Oryctolagus cuniculus PCCB (Propionyl-CoA carboxylase subunit beta)

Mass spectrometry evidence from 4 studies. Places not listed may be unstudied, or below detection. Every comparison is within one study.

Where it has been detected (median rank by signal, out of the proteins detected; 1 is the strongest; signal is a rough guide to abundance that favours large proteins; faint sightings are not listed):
- liver (Oryctolagus cuniculus with Rabbit haemorrhagic disease virus)	#150 of 1200 (1 study)
- heart left ventricle	#380 of 4300 (1 study)
- liver	#250 of 800 (3 studies, 240 to 290)